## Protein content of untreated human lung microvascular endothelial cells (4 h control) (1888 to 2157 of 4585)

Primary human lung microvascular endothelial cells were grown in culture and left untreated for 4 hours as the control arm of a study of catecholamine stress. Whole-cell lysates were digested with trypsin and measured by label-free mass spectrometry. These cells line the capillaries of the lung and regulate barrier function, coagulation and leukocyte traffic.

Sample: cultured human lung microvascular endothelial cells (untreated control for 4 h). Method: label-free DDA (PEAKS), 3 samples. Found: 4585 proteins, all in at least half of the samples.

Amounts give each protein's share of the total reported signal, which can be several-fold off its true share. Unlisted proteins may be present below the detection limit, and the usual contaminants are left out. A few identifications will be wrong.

• Succinate--CoA ligase (SUCLA2) [A0A2R8YDQ9]	110 ppm
• Histone deacetylase 2 (HDAC2) [Q92769]	110 ppm
• Death-associated protein kinase 3 (DAPK3) [O43293]	110 ppm
• WW domain-binding protein 11 (WBP11) [Q9Y2W2]	110 ppm
• Bifunctional 3'-phosphoadenosine 5'-phosphosulfate synthase 1 (PAPSS1) [O43252]	110 ppm
• Utp12 domain-containing protein (A0A096LPI6)	110 ppm
• Rab GTPase-binding effector protein 2 (RABEP2) [Q9H5N1]	110 ppm
• SH3 domain-containing kinase-binding protein 1 (SH3KBP1) [Q96B97]	110 ppm
• FERM domain-containing protein 6 (FRMD6) [Q96NE9]	110 ppm
• NADH dehydrogenase [ubiquinone] 1 alpha subcomplex subunit 8 (NDUFA8) [P51970]	110 ppm
• Heme oxygenase 1 (HMOX1) [P09601]	110 ppm
• N-alpha-acetyltransferase 10 (NAA10) [P41227]	110 ppm
• Vacuolar protein sorting-associated protein 45 (VPS45) [Q9NRW7]	110 ppm
• HEAT repeat-containing protein 1 (HEATR1) [Q9H583]	110 ppm
• Peroxisomal acyl-coenzyme A oxidase 3 (ACOX3) [O15254]	110 ppm
• Acidic leucine-rich nuclear phosphoprotein 32 family member E (ANP32E) [Q9BTT0]	110 ppm
• Acyl-coenzyme A thioesterase MBLAC2 (MBLAC2) [Q68D91]	100 ppm
• Neuropilin-1 (NRP1) [O14786]	100 ppm
• Branched-chain-amino-acid aminotransferase, mitochondrial (BCAT2) [O15382]	100 ppm
• Serine protease HTRA2, mitochondrial (HTRA2) [A0A0C4DG44]	100 ppm
• DnaJ homolog subfamily C member 5 (DNAJC5) [Q9H3Z4]	100 ppm
• Actin-binding LIM protein 3 (ABLIM3) [A0A0C4DGA7]	100 ppm
• Actin-binding protein WASF2 (WASF2) [Q9Y6W5]	100 ppm
• 26S proteasome non-ATPase regulatory subunit 14 (PSMD14) [O00487]	100 ppm
• Exocyst complex component 8 (EXOC8) [Q8IYI6]	100 ppm
• Dynactin subunit 4 (DCTN4) [Q9UJW0]	100 ppm
• 7-dehydrocholesterol reductase (DHCR7) [Q9UBM7]	100 ppm
• Testin (TES) [Q9UGI8]	100 ppm
• ADP-ribose glycohydrolase MACROD1 (MACROD1) [Q9BQ69]	100 ppm
• Mannose-P-dolichol utilization defect 1 protein (MPDU1) [J3QW43]	100 ppm
• Striatin-3 (STRN3) [Q13033]	100 ppm
• Guanine nucleotide-binding protein-like 1 (GNL1) [P36915]	100 ppm
• Unconventional myosin-Ie (MYO1E) [Q12965]	100 ppm
• Torsin-1B (TOR1B) [O14657]	100 ppm
• UBX domain-containing protein 6 (UBXN6) [Q9BZV1]	100 ppm
• RNA-binding motif, single-stranded-interacting protein 2 (RBMS2) [Q15434]	100 ppm
• Dolichol-phosphate mannosyltransferase subunit 1 (DPM1) [O60762]	100 ppm
• Estradiol 17-beta-dehydrogenase 11 (HSD17B11) [Q8NBQ5]	100 ppm
• Receptor protein-tyrosine kinase (EPHA3) [C9JXA2]	100 ppm
• Peptidyl-prolyl cis-trans isomerase FKBP4 (FKBP4) [Q02790]	100 ppm
• DnaJ homolog subfamily C member 10 (DNAJC10) [Q8IXB1]	100 ppm
• ATP-dependent RNA helicase DDX42 (DDX42) [Q86XP3]	100 ppm
• Cytochrome c oxidase subunit 4 isoform 1, mitochondrial (COX4I1) [P13073]	100 ppm
• Nuclear pore complex protein Nup205 (NUP205) [Q92621]	100 ppm
• Collagen alpha-2(IV) chain (COL4A2) [P08572]	100 ppm
• Mitochondrial inner membrane m-AAA protease component AFG3L2 (AFG3L2) [Q9Y4W6]	100 ppm
• E3 ubiquitin-protein ligase TRIM56 (TRIM56) [Q9BRZ2]	100 ppm
• Cell growth-regulating nucleolar protein (LYAR) [Q9NX58]	100 ppm
• Neuro-oncological ventral antigen 2 (NOVA2) [A0A6Q8PFC2]	100 ppm
• Methionine synthase (MTR) [Q99707]	100 ppm
• Putative divalent cation/proton antiporter TMEM165 (TMEM165) [Q9HC07]	100 ppm
• Zinc transporter 7 (SLC30A7) [Q8NEW0]	100 ppm
• Actin-related protein 10 (ACTR10) [Q9NZ32]	100 ppm
• Nuclear pore glycoprotein p62 (NUP62) [P37198]	100 ppm
• Protein tweety homolog 3 (TTYH3) [Q9C0H2]	100 ppm
• Tripeptidyl-peptidase 2 (TPP2) [P29144]	100 ppm
• Putative hydroxypyruvate isomerase (HYI) [F6UJY1]	100 ppm
• Structural maintenance of chromosomes protein 4 (SMC4) [Q9NTJ3]	100 ppm
• Four and a half LIM domains protein 3 (FHL3) [Q13643]	100 ppm
• Pyrroline-5-carboxylate reductase 1, mitochondrial (PYCR1) [P32322]	100 ppm
• Protein canopy homolog 2 (CNPY2) [Q9Y2B0]	100 ppm
• Mannose-6-phosphate isomerase (MPI) [P34949]	100 ppm
• Large ribosomal subunit protein uL11m (MRPL11) [Q9Y3B7]	100 ppm
• Transforming growth factor-beta-induced protein ig-h3 (TGFBI) [Q15582]	100 ppm
• Protein pelota homolog (PELO) [Q9BRX2]	100 ppm
• Carbonic anhydrase 2 (CA2) [P00918]	100 ppm
• Glucose 1,6-bisphosphate synthase (PGM2L1) [Q6PCE3]	100 ppm
• Ubiquilin-1 (UBQLN1) [Q9UMX0]	100 ppm
• Dynactin subunit 5 (DCTN5) [Q9BTE1]	100 ppm
• Ubiquitin-fold modifier-conjugating enzyme 1 (UFC1) [Q9Y3C8]	100 ppm
• Guanine nucleotide exchange factor H1 (ARHGEF2) [V9GYM8]	100 ppm
• Scaffold attachment factor B1 (SAFB) [Q15424]	100 ppm
• Alpha-1,3/1,6-mannosyltransferase ALG2 (ALG2) [Q9H553]	100 ppm
• Transforming growth factor beta (TGFB1) [A0A499FJK2]	100 ppm
• Enolase-phosphatase E1 (ENOPH1) [Q9UHY7]	100 ppm
• RNA-binding protein FUS (FUS) [P35637]	100 ppm
• mRNA cap guanine-N(7) methyltransferase (RNMT) [O43148]	100 ppm
• Mitochondrial import receptor subunit TOM34 (TOMM34) [Q15785]	100 ppm
• Small COPII coat GTPase SAR1B (SAR1B) [Q9Y6B6]	100 ppm
• Ubiquitin carboxyl-terminal hydrolase (UCHL5) [Q5LJA5]	100 ppm
• Translocating chain-associated membrane protein 2 (TRAM2) [Q15035]	100 ppm
• Sorting nexin-27 (SNX27) [Q96L92]	100 ppm
• Nucleolar complex protein 3 homolog (NOC3L) [Q8WTT2]	100 ppm
• 2',5'-phosphodiesterase 12 (PDE12) [Q6L8Q7]	100 ppm
• Ribose-phosphate pyrophosphokinase 2 (PRPS2) [P11908]	100 ppm
• Malectin (MLEC) [Q14165]	100 ppm
• Target of Myb1 membrane trafficking protein (TOM1) [O60784]	100 ppm
• Guanine nucleotide-binding protein G(q) subunit alpha (GNAQ) [P50148]	99 ppm
• Ragulator complex protein LAMTOR2 (LAMTOR2) [Q9Y2Q5]	99 ppm
• Melanoma inhibitory activity protein 2 (MIA2) [Q96PC5]	99 ppm
• Keratin, type I cytoskeletal 18 (KRT18) [P05783]	99 ppm
• Serine/threonine-protein kinase D2 (PRKD2) [Q9BZL6]	99 ppm
• Interferon-induced, double-stranded RNA-activated protein kinase (EIF2AK2) [P19525]	99 ppm
• Erlin-1 (ERLIN1) [O75477]	99 ppm
• Cullin-4A (CUL4A) [Q13619]	99 ppm
• Prefoldin subunit 4 (PFDN4) [Q9NQP4]	99 ppm
• Inositol monophosphatase 1 (IMPA1) [P29218]	99 ppm
• Neutral amino acid transporter B(0) (SLC1A5) [Q15758]	98 ppm
• Fasciculation and elongation protein zeta-2 (FEZ2) [Q9UHY8]	98 ppm
• SEC23-interacting protein (SEC23IP) [Q9Y6Y8]	98 ppm
• Protein RRP5 homolog (PDCD11) [Q14690]	98 ppm
• Damage-control phosphatase ARMT1 (ARMT1) [Q9H993]	98 ppm
• Unconventional myosin-IXb (MYO9B) [Q13459]	98 ppm
• Protein PAXX (PAXX) [Q9BUH6]	98 ppm
• Histone H2A type 2-B (H2AC21) [Q8IUE6]	98 ppm
• Phosphatidylinositol 3-kinase catalytic subunit type 3 (PIK3C3) [A8MYT4]	98 ppm
• Lipase maturation factor 2 (LMF2) [Q9BU23]	98 ppm
• Glycylpeptide N-tetradecanoyltransferase 2 (NMT2) [O60551]	98 ppm
• Ras-related protein Rab-23 (RAB23) [Q9ULC3]	98 ppm
• Isocitrate dehydrogenase [NAD] subunit gamma, mitochondrial (IDH3G) [P51553]	98 ppm
• V-type proton ATPase 116 kDa subunit a 1 (ATP6V0A1) [Q93050]	98 ppm
• KN motif and ankyrin repeat domain-containing protein 1 (KANK1) [Q14678]	98 ppm
• N-alpha-acetyltransferase 25, NatB auxiliary subunit (NAA25) [Q14CX7]	98 ppm
• Thioredoxin-disulfide reductase (TXNRD2) [A0A182DWF2]	98 ppm
• RNA 3'-terminal phosphate cyclase (RTCA) [O00442]	98 ppm
• TBC1 domain family member 5 (TBC1D5) [Q92609]	97 ppm
• Nuclear autoantigenic sperm protein (NASP) [P49321]	97 ppm
• Receptor-interacting serine/threonine-protein kinase 1 (RIPK1) [Q13546]	97 ppm
• SLIT-ROBO Rho GTPase-activating protein 1 (SRGAP1) [Q7Z6B7]	97 ppm
• Caspase-6 (CASP6) [P55212]	97 ppm
• Importin subunit alpha-7 (KPNA6) [O60684]	97 ppm
• NAD(P)H-hydrate epimerase (NAXE) [Q8NCW5]	97 ppm
• Kinesin light chain 2 (KLC2) [Q9H0B6]	97 ppm
• Citrate synthase (CS) [B4DJV2]	97 ppm
• Zinc finger protein ubi-d4 (DPF2) [J3KMZ8]	97 ppm
• N-acylneuraminate cytidylyltransferase (CMAS) [Q8NFW8]	97 ppm
• Ephrin-B1 (EFNB1) [P98172]	96 ppm
• SPATS2-like protein (SPATS2L) [Q9NUQ6]	96 ppm
• Protein IWS1 homolog (IWS1) [Q96ST2]	96 ppm
• Proteasome assembly chaperone 1 (PSMG1) [O95456]	96 ppm
• DnaJ homolog subfamily C member 7 (DNAJC7) [A0A6I8PS32]	96 ppm
• Alpha-taxilin (TXLNA) [P40222]	96 ppm
• Protein O-GlcNAcase (OGA) [O60502]	96 ppm
• Transcription elongation regulator 1 (TCERG1) [A0A7P0T8N8]	96 ppm
• Ubiquitin carboxyl-terminal hydrolase 39 (USP39) [Q53GS9]	96 ppm
• CLIP-associating protein 1 (CLASP1) [Q7Z460]	96 ppm
• Rho-associated protein kinase 1 (ROCK1) [Q13464]	96 ppm
• Succinyl-CoA:3-ketoacid coenzyme A transferase 1, mitochondrial (OXCT1) [P55809]	96 ppm
• HEAT repeat-containing protein 5B (HEATR5B) [Q9P2D3]	96 ppm
• Diablo IAP-binding mitochondrial protein (DIABLO) [Q9NR28]	96 ppm
• CD276 antigen (CD276) [A0A0C4DGH0]	96 ppm
• 1-phosphatidylinositol 4,5-bisphosphate phosphodiesterase gamma-1 (PLCG1) [P19174]	96 ppm
• Retinaldehyde dehydrogenase 3 (ALDH1A3) [P47895]	96 ppm
• RNA-binding protein 28 (RBM28) [Q9NW13]	95 ppm
• Hydroxysteroid dehydrogenase-like protein 2 (HSDL2) [Q6YN16]	95 ppm
• Leucyl-tRNA synthetase (LARS1) [A0A6I8PIV1]	95 ppm
• Transforming acidic coiled-coil-containing protein 2 (TACC2) [O95359]	95 ppm
• Medium-chain acyl-CoA ligase ACSF2, mitochondrial (ACSF2) [Q96CM8]	95 ppm
• Proteasome assembly chaperone 2 (PSMG2) [Q969U7]	95 ppm
• Zinc finger E-box-binding homeobox 1 (ZEB1) [P37275]	95 ppm
• Deoxyuridine 5'-triphosphate nucleotidohydrolase, mitochondrial (DUT) [P33316]	95 ppm
• Thioredoxin-related transmembrane protein 4 (TMX4) [Q9H1E5]	95 ppm
• Complex I assembly factor TIMMDC1, mitochondrial (TIMMDC1) [Q9NPL8]	95 ppm
• Protein phosphatase 3 catalytic subunit alpha (PPP3CA) [Q08209]	95 ppm
• GTPase IMAP family member 4 (GIMAP4) [G5E9W9]	95 ppm
• 60S ribosomal protein L29 (RPL29) [A0A3B3ITT5]	95 ppm
• Ribonuclease P protein subunit p30 (RPP30) [P78346]	95 ppm
• Protein RER1 (RER1) [O15258]	95 ppm
• Tether containing UBX domain for GLUT4 (ASPSCR1) [Q9BZE9]	94 ppm
• Lysine-specific histone demethylase 1A (KDM1A) [O60341]	94 ppm
• Synaptojanin-2 (SYNJ2) [O15056]	94 ppm
• Heat shock 70 kDa protein 14 (HSPA14) [Q0VDF9]	94 ppm
• Replication factor C subunit 3 (RFC3) [P40938]	94 ppm
• C-terminal-binding protein 1 (CTBP1) [Q13363]	94 ppm
• Helicase MOV-10 (MOV10) [Q9HCE1]	94 ppm
• RNA-binding protein with serine-rich domain 1 (RNPS1) [H3BTC0]	94 ppm
• Carnitine O-acetyltransferase (CRAT) [A0A7P0TAR1]	94 ppm
• Nucleoporin p54 (NUP54) [Q7Z3B4]	94 ppm
• Nucleolar pre-ribosomal-associated protein 1 (URB1) [O60287]	94 ppm
• Guanylate-binding protein 2 (GBP2) [P32456]	94 ppm
• Metaxin-2 (MTX2) [O75431]	93 ppm
• Histone-binding protein RBBP7 (RBBP7) [Q16576]	93 ppm
• Small ribosomal subunit protein mS27 (MRPS27) [Q92552]	93 ppm
• Ubiquitin carboxyl-terminal hydrolase 48 (USP48) [Q86UV5]	93 ppm
• E3 ubiquitin-protein ligase ARIH1 (ARIH1) [Q9Y4X5]	93 ppm
• Nucleolar and coiled-body phosphoprotein 1 (NOLC1) [A0A0A0MRM9]	93 ppm
• CAP-Gly domain-containing linker protein 2 (CLIP2) [Q9UDT6]	93 ppm
• Lysosomal phospholipase A and acyltransferase (PLA2G15) [Q8NCC3]	93 ppm
• Ephrin type-B receptor 2 (EPHB2) [P29323]	93 ppm
• Protein transport protein Sec61 subunit alpha isoform 1 (SEC61A1) [P61619]	93 ppm
• Thioredoxin domain-containing protein 9 (TXNDC9) [O14530]	93 ppm
• Adapter molecule crk (CRK) [P46108]	93 ppm
• NudC domain-containing protein 2 (NUDCD2) [Q8WVJ2]	93 ppm
• Glycerol-3-phosphate dehydrogenase 1-like protein (GPD1L) [Q8N335]	93 ppm
• m7GpppX diphosphatase (DCPS) [Q96C86]	93 ppm
• Polyadenylate-binding protein-interacting protein 1 (PAIP1) [Q9H074]	93 ppm
• Gem-associated protein 5 (GEMIN5) [Q8TEQ6]	93 ppm
• Large ribosomal subunit protein mL39 (MRPL39) [Q9NYK5]	93 ppm
• Ras-related protein Rab-6D (RAB6D) [Q53S08]	93 ppm
• Cysteine and histidine-rich domain-containing protein 1 (CHORDC1) [Q9UHD1]	93 ppm
• Ribosome biogenesis protein WDR12 (WDR12) [Q9GZL7]	93 ppm
• DNA mismatch repair protein Msh6 (MSH6) [P52701]	93 ppm
• Vascular endothelial growth factor receptor 2 (KDR) [P35968]	92 ppm
• Beta-centractin (ACTR1B) [P42025]	92 ppm
• Uveal autoantigen with coiled-coil domains and ankyrin repeats (UACA) [Q9BZF9]	92 ppm
• Biglycan (BGN) [P21810]	92 ppm
• GPI-anchor transamidase component PIGS (PIGS) [Q96S52]	92 ppm
• U1 small nuclear ribonucleoprotein C (SNRPC) [P09234]	92 ppm
• V-type proton ATPase subunit S1 (ATP6AP1) [Q15904]	92 ppm
• Transcriptional regulator protein Pur-beta (PURB) [Q96QR8]	92 ppm
• Drebrin-like protein (DBNL) [Q9UJU6]	92 ppm
• Tubulin-specific chaperone D (TBCD) [Q9BTW9]	92 ppm
• Tyrosine-protein kinase CSK (CSK) [P41240]	92 ppm
• Elongator complex protein 2 (ELP2) [Q6IA86]	91 ppm
• SCY1-like protein 2 (SCYL2) [Q6P3W7]	91 ppm
• Stearoyl-CoA desaturase 5 (SCD5) [Q86SK9]	91 ppm
• ADP-ribosylhydrolase ARH3 (ADPRS) [Q9NX46]	91 ppm
• FACT complex subunit SPT16 (SUPT16H) [Q9Y5B9]	91 ppm
• Small ribosomal subunit protein mS35 (MRPS35) [P82673]	91 ppm
• Beta-parvin (PARVB) [Q9HBI1]	91 ppm
• Heterogeneous nuclear ribonucleoprotein H (HNRNPH1) [P31943]	91 ppm
• Translational activator of cytochrome c oxidase 1 (TACO1) [Q9BSH4]	91 ppm
• Rho GTPase-activating protein 29 (ARHGAP29) [Q52LW3]	91 ppm
• Peroxisomal membrane protein 11B (PEX11B) [O96011]	91 ppm
• Lysosomal cobalamin transport escort protein LMBD1 (LMBRD1) [A0A3F2YP66]	91 ppm
• 5'-AMP-activated protein kinase catalytic subunit alpha-1 (PRKAA1) [Q13131]	91 ppm
• Proteasome activator complex subunit 4 (PSME4) [Q14997]	91 ppm
• Bromodomain-containing protein 4 (BRD4) [O60885]	91 ppm
• Vesicle transport through interaction with t-SNAREs homolog 1A (VTI1A) [Q96AJ9]	91 ppm
• Cadherin-13 (CDH13) [P55290]	90 ppm
• Gamma-glutamyl hydrolase (GGH) [Q92820]	90 ppm
• Sodium-coupled neutral amino acid symporter 2 (SLC38A2) [Q96QD8]	90 ppm
• Diaphanous homolog 2 (Drosophila), isoform CRA_a (DIAPH2) [K4DI95]	90 ppm
• Signal transducing adapter molecule 1 (STAM) [Q92783]	90 ppm
• Ferritin light chain (FTL) [P02792]	90 ppm
• Zinc finger CCCH domain-containing protein 15 (ZC3H15) [Q8WU90]	90 ppm
• Proteasome subunit beta type-6 (PSMB6) [P28072]	90 ppm
• Protein LSM12 (LSM12) [Q3MHD2]	90 ppm
• ATP-binding cassette sub-family F member 3 (ABCF3) [Q9NUQ8]	90 ppm
• Deubiquitinating protein VCPIP1 (VCPIP1) [Q96JH7]	90 ppm
• Arf-GAP with Rho-GAP domain, ANK repeat and PH domain-containing protein 3 (ARAP3) [Q8WWN8]	90 ppm
• BAR/IMD domain-containing adapter protein 2 (BAIAP2) [Q9UQB8]	90 ppm
• BAG family molecular chaperone regulator 3 (BAG3) [O95817]	90 ppm
• NADH dehydrogenase [ubiquinone] 1 subunit C2 (NDUFC2) [O95298]	90 ppm
• E3 ubiquitin-protein ligase RNF31 (RNF31) [Q96EP0]	90 ppm
• Mitotic spindle assembly checkpoint protein MAD2A (MAD2L1) [Q13257]	90 ppm
• WD repeat-containing protein 46 (WDR46) [O15213]	90 ppm
• Mitochondrial import inner membrane translocase subunit Tim9 (TIMM9) [Q9Y5J7]	90 ppm
• Spermatid perinuclear RNA-binding protein (STRBP) [Q96SI9]	90 ppm
• DnaJ homolog subfamily B member 2 (DNAJB2) [P25686]	90 ppm
• V-type proton ATPase subunit (ATP6V0D1) [F5GYQ1]	90 ppm
• eIF-2-alpha kinase GCN2 (EIF2AK4) [Q9P2K8]	89 ppm
• Nuclear pore complex protein Nup107 (NUP107) [P57740]	89 ppm
• Matrix metalloproteinase-14 (MMP14) [P50281]	89 ppm
• Serine/threonine-protein kinase 24 (STK24) [B4DR80]	89 ppm
• NADH dehydrogenase [ubiquinone] 1 alpha subcomplex assembly factor 4 (NDUFAF4) [Q9P032]	89 ppm
• WD repeat domain phosphoinositide-interacting protein 3 (WDR45B) [Q5MNZ6]	89 ppm
• Proteasome subunit beta type-10 (PSMB10) [P40306]	89 ppm
• Poly(A)-specific ribonuclease PARN (PARN) [A0A494C0W0]	89 ppm
• Transmembrane protein 214 (TMEM214) [Q6NUQ4]	89 ppm
• Nucleosome-remodeling factor subunit BPTF (BPTF) [E9PE19]	89 ppm
• Gap junction alpha-1 protein (GJA1) [P17302]	89 ppm
• Tubulin beta-2A chain (TUBB2A) [Q13885]	89 ppm
• Signal peptidase complex catalytic subunit SEC11 (SEC11A) [H0YNG3]	89 ppm
• Cdc42 effector protein 1 (CDC42EP1) [Q00587]	89 ppm
• cAMP-regulated phosphoprotein 19 (ARPP19) [H3BQ52]	88 ppm
• Pre-mRNA-splicing factor SYF1 (XAB2) [Q9HCS7]	88 ppm
• Protein numb homolog (NUMB) [P49757]	88 ppm
• Rho family-interacting cell polarization regulator 1 (RIPOR1) [Q6ZS17]	88 ppm
• Glutathione S-transferase theta-1 (GSTT1) [P30711]	88 ppm
• 39S ribosomal protein L34, mitochondrial (MRPL34) [M0R226]	88 ppm
• RNA-binding protein 4 (RBM4) [Q9BWF3]	88 ppm
• Endoplasmic reticulum membrane protein complex subunit 7 (EMC7) [Q9NPA0]	88 ppm
• Claudin-11 (CLDN11) [O75508]	88 ppm
• Follistatin-related protein 1 (FSTL1) [Q12841]	88 ppm
• DNA-directed RNA polymerase subunit (POLR1A) [B9ZVN9]	88 ppm
• Zinc finger CCHC domain-containing protein 8 (ZCCHC8) [Q6NZY4]	88 ppm
• Cadherin-2 (CDH2) [C9J126]	88 ppm
• Casein kinase II subunit alpha' (CSNK2A2) [P19784]	88 ppm
• Oxysterol-binding protein-related protein 10 (OSBPL10) [Q9BXB5]	88 ppm